## CHLRE_13g579566v5 (Carbohydrate binding module family 25 domain-containing protein) in Chlamydomonas reinhardtii

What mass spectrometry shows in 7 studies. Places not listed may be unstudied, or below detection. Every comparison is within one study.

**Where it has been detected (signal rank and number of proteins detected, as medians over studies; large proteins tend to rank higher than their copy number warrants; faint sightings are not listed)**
• cultured cells | no. 1600 of 3000 (5 studies, 960 to 4100)

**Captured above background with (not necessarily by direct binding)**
• uL5c-HA pull-down vs untagged control, both at 25 °C — anti-HA pull-downs of plastid ribosomes (uL5c-HA) from Chlamydomonas reinhardtii CC-1690 cells vs anti-HA pull-downs from Chlamydomonas reinhardtii CC-1690 cells without HA-tagged protein — 14x (n=3)

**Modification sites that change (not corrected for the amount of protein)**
• S362 phosphorylation (CHLRE_13g579566v5): high light for 24 h vs normal light — Chlamydomonas reinhardtii cells grown photoautotrophically in TP medium (strains CC-124, CC-125 and CC-4375 IFT46::YFP) — 2.3x higher (n=12)